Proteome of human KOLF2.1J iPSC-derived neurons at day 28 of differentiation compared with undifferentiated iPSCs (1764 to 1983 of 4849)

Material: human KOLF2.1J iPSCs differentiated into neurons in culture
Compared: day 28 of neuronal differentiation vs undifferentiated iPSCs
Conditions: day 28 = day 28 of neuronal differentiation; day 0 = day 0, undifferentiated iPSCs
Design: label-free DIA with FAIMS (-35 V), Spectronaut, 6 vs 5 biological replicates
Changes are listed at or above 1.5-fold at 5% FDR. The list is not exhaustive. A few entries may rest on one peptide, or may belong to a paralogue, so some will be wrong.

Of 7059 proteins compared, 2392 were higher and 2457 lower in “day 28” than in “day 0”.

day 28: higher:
PPP3CB — 5.4×, 6/6 agree
CYB5R2 — 5.4×, 6/6 agree
TMSB10 — 5.4×, 6/6 agree
PIP4P1 — 5.4×, 6/6 agree
LINGO1 — 5.3×, 6/6 agree
SLC25A44 — 5.3×, 6/6 agree
BTBD17 — 5.3×, 6/6 agree
MT-ND1 — 5.3×, 2/2 agree
CAT — 5.3×, 6/6 agree
KCTD12 — 5.3×, 6/6 agree
RBMS3 — 5.3×, 2/2 agree
MTMR7 — 5.3×, 6/6 agree
ANKRD13A — 5.3×, 6/6 agree
GPHN — 5.3×, 6/6 agree
CCDC120 — 5.3×, 6/6 agree
NPR2 — 5.3×, 6/6 agree
STX7 — 5.3×, 6/6 agree
ALDH2 — 5.2×, 6/6 agree
ANTXR2 — 5.2×, 6/6 agree
SLC39A6 — 5.2×, 6/6 agree
ATP6V1B2 — 5.2×, 6/6 agree
OXSM — 5.2×, 6/6 agree
ABI3 — 5.2×, 6/6 agree
SH3BGRL2 — 5.2×, 6/6 agree
ANKRD50 — 5.2×, 6/6 agree
ADD2 — 5.2×, 6/6 agree
NGFR — 5.2×, 6/6 agree
TRIM46 — 5.2×, 6/6 agree
CYRIA — 5.2×, 6/6 agree
OPTN — 5.1×, 6/6 agree
VAT1 — 5.1×, 6/6 agree
GSK3B — 5.1×, 6/6 agree
KLHL42 — 5.1×, 6/6 agree
ATP6V1D — 5.1×, 6/6 agree
PPFIA1 — 5.1×, 6/6 agree
AGPAT4 — 5.1×, 6/6 agree
NBR1 — 5.1×, 4/4 agree
PLCH2 — 5.1×, 6/6 agree
DIP2B — 5.1×, 6/6 agree
RMC1 — 5.1×, 6/6 agree
ACYP1 — 5×, 6/6 agree
TGFBRAP1 — 5×, 6/6 agree
SOS1 — 5×, 6/6 agree
LRCH1 — 5×, 6/6 agree
TMEM30A — 5×, 6/6 agree
ZDHHC6 — 5×, 6/6 agree
TOMM40L — 5×, 6/6 agree
ACTR1B — 5×, 6/6 agree
HKDC1 — 5×, 6/6 agree
SLC41A3 — 5×, 6/6 agree
PRIM2 — 5×, 6/6 agree
CRAT — 5×, 6/6 agree
ATP6V1H — 5×, 6/6 agree
FMN2 — 5×, 6/6 agree
GLIPR2 — 5×, 6/6 agree
CEP85 — 5×, 6/6 agree
VAV3 — 4.9×, 6/6 agree
MYO18A — 4.9×, 6/6 agree
SHOC2 — 4.9×, 6/6 agree
TM7SF2 — 4.9×, 6/6 agree
DCXR — 4.9×, 6/6 agree
HNRNPA0 — 4.9×, 6/6 agree
DTD1 — 4.9×, 6/6 agree
MVK — 4.9×, 6/6 agree
CHMP6 — 4.9×, 6/6 agree
ATP5PF — 4.9×, 5/5 agree
GNB1 — 4.9×, 6/6 agree
ATP6V1A — 4.9×, 6/6 agree
SLC44A5 — 4.9×, 4/4 agree
ARL5A — 4.9×, 3/3 agree
LRRTM4 — 4.9×, 4/4 agree
KLC1 — 4.9×, 6/6 agree
HDAC6 — 4.9×, 6/6 agree
NAGK — 4.9×, 6/6 agree
GNB2 — 4.9×, 6/6 agree
POMT2 — 4.8×, 6/6 agree
ARPIN — 4.8×, 6/6 agree
CNTROB — 4.8×, 3/3 agree
CENPQ — 4.8×, 6/6 agree
BTN2A1 — 4.8×, 6/6 agree
MECP2 — 4.8×, 6/6 agree
GBA2 — 4.8×, 6/6 agree
BCS1L — 4.8×, 6/6 agree
PDCD11 — 4.8×, 6/6 agree
EGLN1 — 4.8×, 6/6 agree
BBOX1 — 4.8×, 6/6 agree
TAB3 — 4.8×, 6/6 agree
SGTB — 4.8×, 5/5 agree
USP35 — 4.8×, 6/6 agree
PRICKLE2 — 4.8×, 6/6 agree
APOOL — 4.8×, 6/6 agree
PTMS — 4.8×, 6/6 agree
PITPNC1 — 4.7×, 6/6 agree
MICAL3 — 4.7×, 6/6 agree
ABHD6 — 4.7×, 6/6 agree
CBX4 — 4.7×, 6/6 agree
SYNGAP1 — 4.7×, 6/6 agree
WASF3 — 4.7×, 6/6 agree
MAGI3 — 4.7×, 6/6 agree
ARHGAP39 — 4.7×, 6/6 agree
PFN2 — 4.7×, 6/6 agree
PCDHGA11/PCDHGA10 — 4.7×, 6/6 agree
RAB1B — 4.7×, 6/6 agree
SBF2 — 4.7×, 6/6 agree
PRXL2B — 4.7×, 6/6 agree
UNC5B — 4.7×, 6/6 agree
RABEP1 — 4.7×, 6/6 agree
ZNF551 — 4.7×, 2/2 agree
TUBB2B — 4.6×, 6/6 agree
PCMT1 — 4.6×, 6/6 agree

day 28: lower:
CGN — 3.7×, 5/5 agree
ATL3 — 3.7×, 6/6 agree
ZNF462 — 3.7×, 6/6 agree
ERRFI1 — 3.6×, 2/2 agree
NOL8 — 3.6×, 5/5 agree
AP3S2 — 3.6×, 4/4 agree
RRS1 — 3.6×, 6/6 agree
AHNAK — 3.6×, 6/6 agree
RCOR1 — 3.6×, 5/5 agree
RHOG — 3.6×, 6/6 agree
ERF — 3.6×, 2/2 agree
BRD7 — 3.6×, 6/6 agree
EIF3D — 3.6×, 6/6 agree
PAF1 — 3.6×, 6/6 agree
WDR55 — 3.6×, 6/6 agree
CWC22 — 3.6×, 6/6 agree
ELP1 — 3.6×, 6/6 agree
RPS19BP1 — 3.6×, 6/6 agree
LRRN1 — 3.6×, 6/6 agree
PHF23 — 3.6×, 4/4 agree
CA2 — 3.6×, 6/6 agree
DUT — 3.6×, 6/6 agree
MSN — 3.6×, 6/6 agree
TCEAL4 — 3.6×, 5/5 agree
CLDN12 — 3.6×, 5/5 agree
POU2F1 — 3.6×, 6/6 agree
PSMG1 — 3.6×, 6/6 agree
RB1 — 3.6×, 5/5 agree
ATAD2 — 3.6×, 3/3 agree
BSG — 3.6×, 6/6 agree
EIF3E — 3.6×, 6/6 agree
RBM28 — 3.6×, 6/6 agree
TXNDC12 — 3.5×, 5/5 agree
SUGP1 — 3.5×, 4/4 agree
TBRG4 — 3.5×, 5/5 agree
ELOA — 3.5×, 6/6 agree
HOOK1 — 3.5×, 5/5 agree
GOLGA5 — 3.5×, 6/6 agree
GIGYF2 — 3.5×, 6/6 agree
ATIC — 3.5×, 6/6 agree
FBXL12 — 3.5×, 5/5 agree
HEXIM1 — 3.5×, 6/6 agree
RANBP1 — 3.5×, 6/6 agree
PES1 — 3.5×, 6/6 agree
TDP1 — 3.5×, 6/6 agree
PCDH10 — 3.5×, 6/6 agree
TRMT6 — 3.5×, 6/6 agree
LSG1 — 3.5×, 6/6 agree
NUP42 — 3.5×, 6/6 agree
GCN1 — 3.5×, 6/6 agree
PCM1 — 3.5×, 6/6 agree
ARHGEF40 — 3.5×, 6/6 agree
TMEM128 — 3.5×, 6/6 agree
ELP2 — 3.5×, 6/6 agree
GRWD1 — 3.5×, 6/6 agree
DHX29 — 3.5×, 6/6 agree
EIF3G — 3.5×, 6/6 agree
TWNK — 3.5×, 4/4 agree
SPAG5 — 3.5×, 5/5 agree
RPL23 — 3.5×, 6/6 agree
CASP6 — 3.5×, 6/6 agree
SLX9 — 3.5×, 6/6 agree
TCF12 — 3.5×, 5/5 agree
POLRMT — 3.5×, 6/6 agree
METTL5 — 3.5×, 6/6 agree
CNBP — 3.5×, 6/6 agree
BRIX1 — 3.5×, 6/6 agree
HACL1 — 3.5×, 6/6 agree
POLR3C — 3.5×, 5/5 agree
PBX2 — 3.5×, 6/6 agree
SUPT6H — 3.5×, 6/6 agree
BRD4 — 3.5×, 6/6 agree
GEMIN4 — 3.5×, 6/6 agree
MED27 — 3.5×, 6/6 agree
RPL7 — 3.4×, 6/6 agree
MFAP1 — 3.4×, 6/6 agree
RAD17 — 3.4×, 6/6 agree
ECI2 — 3.4×, 6/6 agree
CTSC — 3.4×, 5/5 agree
MRI1 — 3.4×, 5/5 agree
RPA3 — 3.4×, 5/5 agree
RPL31 — 3.4×, 6/6 agree
ING1 — 3.4×, 6/6 agree
PAPOLG — 3.4×, 6/6 agree
TTI2 — 3.4×, 4/4 agree
SEC24D — 3.4×, 5/6 agree
PASK — 3.4×, 4/4 agree
LEMD3 — 3.4×, 6/6 agree
ANAPC1 — 3.4×, 6/6 agree
SNRPF — 3.4×, 6/6 agree
BAZ2A — 3.4×, 6/6 agree
ARV1 — 3.4×, 5/5 agree
VCL — 3.4×, 6/6 agree
ALKBH3 — 3.4×, 2/2 agree
METTL1 — 3.4×, 6/6 agree
WDR43 — 3.4×, 6/6 agree
PFAS — 3.4×, 6/6 agree
GCLM — 3.4×, 6/6 agree
SNRPC — 3.4×, 3/3 agree
PIH1D1 — 3.3×, 6/6 agree
TP53BP2 — 3.3×, 4/4 agree
AHCTF1 — 3.3×, 6/6 agree
WDR89 — 3.3×, 5/5 agree
ZCCHC8 — 3.3×, 6/6 agree
EIF3F — 3.3×, 6/6 agree
LAMA1 — 3.3×, 5/5 agree
FXR1 — 3.3×, 6/6 agree
NCKIPSD — 3.3×, 6/6 agree
RRM2 — 3.3×, 6/6 agree
SQSTM1 — 3.3×, 6/6 agree